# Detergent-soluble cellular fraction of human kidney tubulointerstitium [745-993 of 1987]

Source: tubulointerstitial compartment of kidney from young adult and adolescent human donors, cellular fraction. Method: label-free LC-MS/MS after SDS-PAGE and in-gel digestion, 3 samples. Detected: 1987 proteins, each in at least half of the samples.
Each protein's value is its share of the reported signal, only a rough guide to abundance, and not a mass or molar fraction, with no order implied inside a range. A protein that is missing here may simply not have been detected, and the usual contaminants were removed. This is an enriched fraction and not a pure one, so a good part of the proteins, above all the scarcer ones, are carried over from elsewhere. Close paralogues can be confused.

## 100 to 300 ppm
Iron-sulfur clusters transporter ABCB7, mitochondrial (ABCB7) [O75027]: annotated in: mitochondrion; Cytoplasmic aconitate hydratase (ACO1) [P21399]: annotated in: cytoplasm and cytosol; acyl-CoA thioesterase 1 (ACOT1) [A1L172]; Aflatoxin B1 aldehyde reductase member 2 (AKR7A2) [O43488]: annotated in: mitochondrion and Golgi; Diamine oxidase [copper-containing] (AOC1) [P19801]: annotated in: secreted and extracellular space; Sodium/potassium-transporting ATPase subunit alpha (ATP1A2) [B1AKY9]; Sarcoplasmic/endoplasmic reticulum calcium ATPase 3 (ATP2A3) [Q93084]: annotated in: nucleus and endoplasmic reticulum; Plasma membrane calcium-transporting ATPase 1 (ATP2B1) [P20020]: annotated in: cell membrane and basolateral cell membrane; cDNA FLJ57632, highly similar to Vacuolar ATP synthase subunit B, kidney isoform (ATP6V1B1) [B4DWH7]; V-type proton ATPase subunit D (ATP6V1D) [G3V2S6]; Gamma-butyrobetaine dioxygenase (BBOX1) [O75936]: annotated in: cytoplasm; cDNA, FLJ94440, highly similar to Homo sapiens chaperonin containing TCP1, subunit 6A (zeta 1)(CCT6A), mRNA (CCT6A) [B2R9K8]; HLA class II histocompatibility antigen gamma chain (CD74) [P04233]: annotated in: cell membrane and endoplasmic reticulum; CHID1 [B4DN31]; Calcineurin B homologous protein 1 (CHP1) [Q99653]: annotated in: nucleus and cytoplasm; Mitochondrial disaggregase (CLPB) [Q9H078]: annotated in: mitochondrion; 2',3'-cyclic-nucleotide 3'-phosphodiesterase (CNP) [P09543]: annotated in: membrane and melanosome; Collagen alpha-4(IV) chain (COL4A4) [P53420]: annotated in: secreted and extracellular space.
Collagen alpha-2(VI) chain (COL6A2) [P12110]: annotated in: secreted and extracellular space; Catechol O-methyltransferase domain-containing protein 1 (COMTD1) [Q86VU5]: annotated in: membrane; Protein crumbs homolog 2 (CRB2) [Q5IJ48]: annotated in: apical cell membrane and cytoplasm; Sterol 26-hydroxylase, mitochondrial (CYP27A1) [Q02318]: annotated in: mitochondrion; Disabled homolog 2 (DAB2) [P98082]: annotated in: cytoplasm and cytoplasmic vesicle; Aspartate--tRNA ligase, mitochondrial (DARS2) [Q6PI48]: annotated in: mitochondrion; Neutrophil defensin 1 (DEFA1) [P59665]: annotated in: secreted; cDNA FLJ33079 fis, clone TRACH2000306, highly similar to Dimethylglycine dehydrogenase, mitochondrial (DMGDH) [B3KQ84]; Enoyl-CoA hydratase domain-containing protein 2, mitochondrial (ECHDC2) [Q86YB7]: annotated in: mitochondrion; Elongation factor 1-gamma (EEF1G) [P26641]; Emerin (EMD) [P50402]: annotated in: nucleus; Bifunctional epoxide hydrolase 2 (EPHX2) [E5RFU2]; ERO1-like protein alpha (ERO1A) [Q96HE7]: annotated in: endoplasmic reticulum and Golgi; GTPase IMAP family member 1 (GIMAP1) [Q8WWP7]: annotated in: endoplasmic reticulum and Golgi; Glutathione reductase, mitochondrial (GSR) [P00390]: annotated in: mitochondrion and cytoplasm; Glutathione S-transferase Mu 3 (GSTM3) [P21266]: annotated in: cytoplasm; cDNA, FLJ93437, highly similar to Homo sapiens histidyl-tRNA synthetase-like (HARSL), mRNA (HARS2) [B2R7G6]; Heterogeneous nuclear ribonucleoproteins C1/C2 (HNRNPC) [B4DY08].
4-hydroxy-2-oxoglutarate aldolase, mitochondrial (HOGA1) [Q86XE5]: annotated in: mitochondrion; Isocitrate dehydrogenase [NADP] cytoplasmic (IDH1) [O75874]: annotated in: cytoplasm and cytosol; immediate early response 3-interacting protein 1 (IER3IP1) [A0A1W2PNR9]; SNC73 protein (IGHA1) [Q9UP60]; IGK@ protein (IGK) [Q6PJF2]; IQ motif containing GTPase activating protein 1 (IQGAP1) [A4QPB0]; Integrin beta-3 (ITGB3) [P05106]: annotated in: cell membrane and cell projection; Integrin beta-5 (ITGB5) [P18084]: annotated in: cell membrane; cDNA FLJ20496 fis, clone KAT08729 (ITM2B) [Q9NX12]; 3-ketodihydrosphingosine reductase (KDSR) [Q06136]: annotated in: endoplasmic reticulum; Galectin-3-binding protein (LGALS3BP) [Q08380]: annotated in: secreted and extracellular space; VIP36-like protein (LMAN2L) [Q9H0V9]: annotated in: endoplasmic reticulum and Golgi; Lamin-B1 (LMNB1) [P20700]: annotated in: nucleus; Lysophosphatidylcholine acyltransferase 1 (LPCAT1) [Q8NF37]: annotated in: endoplasmic reticulum and Golgi; Lysophosphatidylcholine acyltransferase 2 (LPCAT2) [Q7L5N7]: annotated in: endoplasmic reticulum and Golgi; Prolow-density lipoprotein receptor-related protein 1 (LRP1) [Q07954]: annotated in: cell membrane and membrane; lactoferrin (LTF) [A0A161I202]; Alpha-mannosidase 2 (MAN2A1) [Q16706]: annotated in: Golgi.
cDNA, FLJ92775, highly similar to Homo sapiens melanoma cell adhesion molecule (MCAM), mRNA (MCAM) [B2R642]; NAD-dependent malic enzyme, mitochondrial (ME2) [P23368]: annotated in: mitochondrion; cDNA FLJ77534, highly similar to Homo sapiens membrane protein, palmitoylated 5 (MAGUK p55 subfamily member 5) (MPP5), mRNA (MPP5) [A8K5C5]; Major vault protein (MVP) [Q14764]: annotated in: cytoplasm and nucleus; Unconventional myosin-Ib (MYO1B) [E9PDF6]; NADH dehydrogenase [ubiquinone] iron-sulfur protein 4, mitochondrial (NDUFS4) [O43181]: annotated in: mitochondrion; NADH dehydrogenase [ubiquinone] iron-sulfur protein 6, mitochondrial (NDUFS6) [O75380]: annotated in: mitochondrion; Nuclear pore complex protein Nup205 (NUP205) [Q92621]: annotated in: nucleus and nuclear pore complex; Parkinson disease protein 7 (PARK7) [Q99497]: annotated in: cell membrane and cytoplasm; Peroxisomal trans-2-enoyl-CoA reductase (PECR) [Q9BY49]: annotated in: peroxisome; Phosphoglycerate mutase 1 (PGAM1) [P18669]; Polymeric immunoglobulin receptor (PIGR) [P01833]: annotated in: cell membrane and secreted; GPI-anchor transamidase component PIGS (PIGS) [Q96S52]: annotated in: endoplasmic reticulum; Pipox protein (PIPOX) [Q6IAJ9]; Plakophilin-1 (PKP1) [Q13835]: annotated in: cell junction and desmosome; Proteolipid protein 2 (PLP2) [Q04941]: annotated in: membrane; Phospholipid scramblase 1 (PLSCR1) [O15162]: annotated in: cell membrane and nucleus; cDNA FLJ54305, highly similar to Serum paraoxonase/arylesterase 2 (PON2) [B4DKM6].
Palmitoyl-protein thioesterase 1 (PPT1) [P50897]: annotated in: lysosome and secreted; Peroxiredoxin-4 (PRDX4) [Q13162]: annotated in: cytoplasm and endoplasmic reticulum; Protein kinase C alpha type (PRKCA) [P17252]: annotated in: cytoplasm and cell membrane; Phosphoserine aminotransferase (PSAT1) [Q9Y617]; Proteasome activator complex subunit 1 (PSME1) [Q06323]; Protein tyrosine phosphatase receptor type D (PTPRD) [Q2HXI4]; Polio virus related protein 2, alpha isoform (PVRL2) [Q9UEI6]; Peroxisomal membrane protein 2 (PXMP2) [Q9NR77]: annotated in: peroxisome; Dihydropteridine reductase (QDPR) [P09417]; Ras-related protein Ral-A (RALA) [P11233]: annotated in: cell membrane and cleavage furrow; GTP-binding nuclear protein RAN (RAN) [B5MDF5]; Reticulocalbin-1 (RCN1) [Q15293]: annotated in: endoplasmic reticulum; Retinol dehydrogenase 14 (RDH14) [Q9HBH5]; Required for meiotic nuclear division protein 1 homolog (RMND1) [Q9NWS8]: annotated in: mitochondrion; RuvB-like helicase (RUVBL1) [B5BUB1]; RuvB-like 2 (RUVBL2) [Q9Y230]: annotated in: nucleus and nucleoplasm; Protein transport protein Sec61 subunit beta (SEC61B) [P60468]: annotated in: endoplasmic reticulum; Translocation protein SEC62 (SEC62) [Q99442]: annotated in: endoplasmic reticulum.
Sideroflexin-5 (SFXN5) [Q8TD22]: annotated in: mitochondrion; Mitochondrial glutamate carrier 1 (SLC25A22) [Q9H936]: annotated in: mitochondrion; SLC35A4 upstream open reading frame protein (SLC35A4) [L0R6Q1]: annotated in: mitochondrion; Anion exchange protein (SLC4A1) [E2RVJ0]; Sodium/mannose cotransporter SLC5A10 (SLC5A10) [A0PJK1]: annotated in: apical cell membrane; Sodium-dependent neutral amino acid transporter B(0)AT1 (SLC6A19) [Q695T7]: annotated in: cell membrane and apical cell membrane; SRA stem-loop-interacting RNA-binding protein, mitochondrial (SLIRP) [G3V2S9]; Small nuclear ribonucleoprotein Sm D3 (SNRPD3) [P62318]: annotated in: cytoplasm and cytosol; Sortilin (SORT1) [Q99523]: annotated in: Golgi and endosome membrane; Mitochondrial inner membrane m-AAA protease component paraplegin (SPG7) [Q9UQ90]: annotated in: mitochondrion; Serine palmitoyltransferase 1 (SPTLC1) [O15269]: annotated in: endoplasmic reticulum; Syntaxin-7 (STX7) [O15400]: annotated in: early endosome membrane; Tapasin (TAPBP) [A0A0G2JH37]; Protein-glutamine gamma-glutamyltransferase 2 (TGM2) [P21980]: annotated in: cytoplasm and cytosol; Tubulointerstitial nephritis antigen-like (TINAGL1) [Q9GZM7]: annotated in: secreted; Transketolase (TKT) [A0A0B4J1R6]; Thioredoxin-related transmembrane protein 2 (TMX2) [Q9Y320]: annotated in: endoplasmic reticulum and mitochondrion; topoisomerase (DNA) I (TOP1) [B9EG90].
Translocating chain-associated membrane protein 1 (TRAM1) [Q15629]: annotated in: endoplasmic reticulum; Peripheral benzodiazepine receptor (TSPO) [Q13850]; Tubulin beta-4A chain (TUBB4A) [P04350]: annotated in: cytoplasm and cytoskeleton; Vesicle-associated membrane protein-associated protein B/C (VAPB) [O95292]: annotated in: endoplasmic reticulum; WASH complex subunit 5 (WASHC5) [Q12768]: annotated in: cytoplasm and cytosol; 14-3-3 protein beta/alpha (YWHAB) [P31946]: annotated in: cytoplasm and melanosome.

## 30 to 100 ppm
Lysophosphatidylserine lipase ABHD12 (ABHD12) [Q8N2K0]: annotated in: endoplasmic reticulum; Protein ABHD14B (ABHD14B) [F8W9U3]; Peroxisomal acyl-coenzyme A oxidase 2 (ACOX2) [Q99424]: annotated in: peroxisome; Acyl-CoA synthetase 4 (ACSL4) [Q8TAF6]; cDNA FLJ55791, highly similar to Homo sapiens acyl-CoA synthetase medium-chain family member 2 (ACSM2), nuclear gene encoding mitochondrial protein, mRNA (ACSM2A) [B7Z530]; Acyl-coenzyme A synthetase ACSM3, mitochondrial (ACSM3) [Q53FZ2]: annotated in: mitochondrion; 1-acyl-sn-glycerol-3-phosphate acyltransferase gamma (AGPAT3) [Q9NRZ7]: annotated in: endoplasmic reticulum and nucleus; Aquaporin-2 (AQP2) [P41181]: annotated in: apical cell membrane and basolateral cell membrane; Armadillo repeat-containing protein 10 (ARMC10) [Q8N2F6]: annotated in: endoplasmic reticulum and mitochondrion; Arylsulfatase E (ARSE) [F5H324]; Outer mitochondrial transmembrane helix translocase (ATAD1) [Q8NBU5]: annotated in: mitochondrion and peroxisome; Sodium/potassium-transporting ATPase subunit beta-3 (ATP1B3) [P54709]: annotated in: apical cell membrane and basolateral cell membrane; cDNA FLJ33764 fis, clone BRCOC2000360, highly similar to Vacuolar ATP synthase subunit S1 (ATP6AP1) [B3KR70]; V-type proton ATPase subunit C 1 (ATP6V1C1) [P21283]: annotated in: cytoplasmic vesicle and secretory vesicle.
Zinc-alpha-2-glycoprotein (AZGP1) [P25311]: annotated in: secreted; S-methylmethionine--homocysteine S-methyltransferase BHMT2 (BHMT2) [Q9H2M3]; Butyrophilin subfamily 2 member A1 (BTN2A1) [Q7KYR7]: annotated in: membrane; Adenylyl cyclase-associated protein (CAP1) [B4DI38]; Calpain-2 catalytic subunit (CAPN2) [P17655]: annotated in: cytoplasm and cell membrane; 3-oxoacyl-[acyl-carrier-protein] reductase (CBR4) [Q8N4T8]: annotated in: mitochondrion; T-complex protein 1 subunit eta (CCT7) [Q99832]: annotated in: cytoplasm; Membrane cofactor protein (CD46) [P15529]: annotated in: cytoplasmic vesicle and secretory vesicle; Cell adhesion molecule CEACAM1 (CEACAM1) [P13688]: annotated in: cell membrane and lateral cell membrane; chloride intracellular channel protein (CLIC1) [A0A1U9X8Y4]; Chloride intracellular channel protein 5 (CLIC5) [Q9NZA1]: annotated in: cytoplasm and cytoskeleton; Putative lipid scramblase CLPTM1 (CLPTM1) [O96005]: annotated in: membrane; Citramalyl-CoA lyase, mitochondrial (CLYBL) [Q8N0X4]: annotated in: mitochondrion; 2-methoxy-6-polyprenyl-1,4-benzoquinol methylase, mitochondrial (COQ5) [Q5HYK3]: annotated in: mitochondrion.
Ubiquinone biosynthesis protein COQ9, mitochondrial (COQ9) [O75208]: annotated in: mitochondrion; Cytochrome c oxidase subunit 3 (COX3) [A0A059RK12]; Copine-3 (CPNE3) [O75131]: annotated in: nucleus and cytoplasm; Lambda-crystallin homolog (CRYL1) [Q9Y2S2]: annotated in: cytoplasm; Chondroitin sulfate proteoglycan 4 (CSPG4) [Q6UVK1]: annotated in: cell membrane and apical cell membrane; Cathepsin Z (CTSZ) [Q5U000]; cDNA FLJ56100, highly similar to Cytochrome P450 4F2 (CYP4F3) [B7Z442]; Lanosterol 14-alpha demethylase (CYP51A1) [Q16850]: annotated in: endoplasmic reticulum and microsome membrane; D-amino-acid oxidase isoform 2 (DAO) [A0A0S2Z3J4]; N(G),N(G)-dimethylarginine dimethylaminohydrolase 1 (DDAH1) [O94760]; Protein DEK (DEK) [D6RDA2]; Dehydrogenase/reductase SDR family member 7B (DHRS7B) [A0A0C4DGQ8]; DnaJ homolog subfamily B member 11 (DNAJB11) [Q9UBS4]: annotated in: endoplasmic reticulum; DnaJ homolog subfamily C member 3 (DNAJC3) [Q13217]: annotated in: endoplasmic reticulum.
Eukaryotic initiation factor 4A-III (EIF4A3) [P38919]: annotated in: nucleus and cytoplasm; ER membrane protein complex subunit 3 (EMC3) [Q9P0I2]: annotated in: endoplasmic reticulum; Nucleoside diphosphate phosphatase ENTPD5 (ENTPD5) [O75356]: annotated in: endoplasmic reticulum and secreted; Fatty-acid amide hydrolase 1 (FAAH) [O00519]: annotated in: endomembrane system and cytoplasm; FAS-associated factor 2 (FAF2) [Q96CS3]: annotated in: cytoplasm and lipid droplet; IgG receptor FcRn large subunit p51 (FCGRT) [P55899]: annotated in: cell membrane and endosome membrane; Fermitin family homolog 2 (FERMT2) [A0A0U1RRM8]; Mitochondrial fission 1 protein (FIS1) [Q9Y3D6]: annotated in: mitochondrion and peroxisome; FRAS1-related extracellular matrix protein 2 (FREM2) [Q5SZK8]: annotated in: cell membrane; GH3 domain-containing protein (GHDC) [Q8N2G8]: annotated in: endoplasmic reticulum and nucleus; Beta-galactosidase (GLB1) [P16278]: annotated in: lysosome and cytoplasm; Guanine nucleotide-binding protein G(i) subunit alpha-1 (GNAI1) [P63096]: annotated in: nucleus and cytoplasm; Hepatoma-derived growth factor-related protein 3 (HDGFL3) [Q9Y3E1]: annotated in: nucleus; Homogentisate 1,2-dioxygenase (HGD) [Q93099].
HKDC1 [A8K4Q9]; HLA class II histocompatibility antigen, DP beta 1 chain (HLA-DPB1) [P04440]: annotated in: cell membrane and endoplasmic reticulum; Heat shock 70 kDa protein 12A (HSPA12A) [O43301]: annotated in: cytoplasm and nucleus; Isocitrate dehydrogenase [NAD] subunit beta, mitochondrial (IDH3B) [O43837]: annotated in: mitochondrion; Integrin-linked protein kinase (ILK) [A0A0A0MTH3]; Isochorismatase domain-containing protein 2 (ISOC2) [Q96AB3]: annotated in: cytoplasm and nucleus; Integrin alpha-7 (ITGA7) [Q13683]: annotated in: membrane; Alpha-actinin-4 (K7EJH8); Ketohexokinase (KHK) [P50053]; KIAA1033 protein (KIAA1033) [B7ZKT9]; Serine beta-lactamase-like protein LACTB, mitochondrial (LACTB) [P83111]: annotated in: mitochondrion; Galectin (LGALS3) [Q59FR8]; Lipase maturation factor 2 (LMF2) [Q9BU23]: annotated in: endoplasmic reticulum; ADP-ribose glycohydrolase MACROD1 (MACROD1) [Q9BQ69]: annotated in: nucleus.
m-AAA protease-interacting protein 1, mitochondrial (MAIP1) [Q8WWC4]: annotated in: mitochondrion; Major facilitator superfamily domain-containing protein 10 (MFSD10) [Q14728]: annotated in: nucleus and cell membrane; Microsomal glutathione S-transferase 2 (MGST2) [Q99735]: annotated in: endoplasmic reticulum and microsome membrane; MUC1 isoform Z-LSP (MUC1) [A5YRU5]; Myeloid-derived growth factor (MYDGF) [Q969H8]: annotated in: secreted and endoplasmic reticulum; Unconventional myosin-Id (MYO1D) [J3QRN6]; NLR family member X1 (NLRX1) [Q86UT6]: annotated in: mitochondrion; Neuroplastin (NPTN) [Q9UFM8]; cDNA FLJ77770, highly similar to Homo sapiens nucleobindin 1 (NUCB1), mRNA (NUCB1) [A8K7Q1]; Optic atrophy 3 protein (OPA3) [Q9H6K4]: annotated in: mitochondrion; alpha-parvin (PARVA) [J3KNQ4]; Phenazine biosynthesis-like domain-containing protein (PBLD) [P30039]; cDNA FLJ58285, highly similar to Homo sapiens pre-B-cell leukemia transcription factor interacting protein 1 (PBXIP1), mRNA (PBXIP1) [B4DV94]; Phosphoenolpyruvate carboxykinase, cytosolic [GTP] (PCK1) [P35558]: annotated in: cytoplasm and cytosol.
Dopamine receptor interacting protein 4 (PDCD6IP) [Q4W4Y1]; Xaa-Pro dipeptidase (PEPD) [P12955]; Peroxisomal membrane protein 11B (PEX11B) [O96011]: annotated in: peroxisome; D-3-phosphoglycerate dehydrogenase (PHGDH) [O43175]; Plastin-1 (PLS1) [Q14651]: annotated in: cytoplasm and cell projection; DNA-directed RNA polymerase subunit beta (POLR2B) [B4DH29]; Proline dehydrogenase 1, mitochondrial (PRODH) [O43272]: annotated in: mitochondrion; Proteasome subunit alpha type (PSMA7) [Q05DH1]; cell migration-inducing protein 22 (PSME2) [Q2TNB3]; dihydropyrimidinase-like 2 (Q86U75); Ras-related protein Rab-18 (RAB18) [Q9NP72]: annotated in: endoplasmic reticulum and Golgi; Ras-related protein Rab-1A (RAB1A) [P62820]: annotated in: Golgi and endoplasmic reticulum; Rab5B protein (RAB5B) [Q6FI54]; retinol binding protein 4, plasma, isoform CRA_b (RBP4) [Q5VY30].
All-trans-retinol 13,14-reductase (RETSAT) [Q6NUM9]: annotated in: endoplasmic reticulum; Mitochondrial Rho GTPase (RHOT1) [H7BXZ6]; Translocation protein SEC63 homolog (SEC63) [Q9UGP8]: annotated in: endoplasmic reticulum; Splicing factor 3B subunit 3 (SF3B3) [Q15393]: annotated in: nucleus; Solute carrier family 25 member 35 (SLC25A35) [Q3KQZ1]: annotated in: mitochondrion; cDNA FLJ52355, highly similar to Solute carrier family 2, facilitated glucose transporter member 5 (SLC2A5) [B4DXM7]; Solute carrier family 2, facilitated glucose transporter member 9 (SLC2A9) [Q9NRM0]: annotated in: cell membrane and basolateral cell membrane; Structural maintenance of chromosomes protein 1A (SMC1A) [Q14683]: annotated in: nucleus and chromosome; Sphingomyelin phosphodiesterase 4 (SMPD4) [Q9NXE4]: annotated in: endoplasmic reticulum and Golgi; Epididymis secretory sperm binding protein Li 95n (SORD) [V9HW89]; Sortilin-related receptor (SORL1) [Q92673]: annotated in: Golgi and endosome membrane; Signal peptidase complex subunit 1 (SPCS1) [Q9Y6A9]: annotated in: endoplasmic reticulum; Sepiapterin reductase (SPR) [P35270]: annotated in: cytoplasm; Serine/arginine-rich splicing factor 7 (SRSF7) [Q16629]: annotated in: nucleus and cytoplasm.
Syntaxin-12 (STX12) [Q86Y82]: annotated in: endosome membrane and Golgi; Syntaxin-4 (STX4) [Q12846]: annotated in: cell membrane and cell projection; Syntaxin-binding protein 3 (STXBP3) [O00186]: annotated in: cytoplasm and cytosol; sulfatase modifying factor 2 isoform 2 (SUMF2) [A0A0S2Z5Q3]; Sulfite oxidase, mitochondrial (SUOX) [P51687]: annotated in: mitochondrion; TAP1 [A0A1V0E3X9]; Transferrin (TF) [Q06AH7]; Transferrin receptor protein 1 (TFRC) [P02786]: annotated in: cell membrane and melanosome; Mitochondrial import inner membrane translocase subunit TIM44 (TIMM44) [O43615]: annotated in: mitochondrion; Transmembrane 9 superfamily member (TM9SF4) [A0A0C4DFM1]; Transmembrane emp24 domain-containing protein 1 (TMED1) [Q13445]: annotated in: cell membrane and endoplasmic reticulum; Transmembrane protein 126A (TMEM126A) [Q9H061]: annotated in: mitochondrion; Protein kish-A (TMEM167A) [Q8TBQ9]: annotated in: Golgi; alternative protein TMEM70 (TMEM70) [L0R5D5].
Thiol S-methyltransferase TMT1B (TMT1B) [Q6UX53]: annotated in: endoplasmic reticulum and lipid droplet; Tensin-2 (TNS2) [Q63HR2]: annotated in: cell junction and focal adhesion; Tropomyosin beta chain (TPM2) [P07951]: annotated in: cytoplasm and cytoskeleton; Tetraspanin-14 (TSPAN14) [Q8NG11]: annotated in: cell membrane; tetraspanin (TSPAN7) [Q7Z3Z6]; Tubulin beta-2A chain (TUBB2A) [Q13885]: annotated in: cytoplasm and cytoskeleton; cDNA FLJ78586, highly similar to Homo sapiens VAMP (vesicle-associated membrane protein)-associated protein A, 33kDa (VAPA), mRNA (VAPA) [A8KA83]; Vitamin K epoxide reductase complex subunit 1-like protein 1 (VKORC1L1) [Q8N0U8]: annotated in: endoplasmic reticulum; X-prolyl aminopeptidase (Aminopeptidase P) 2, membrane-bound (XPNPEP2) [B7ZLM6].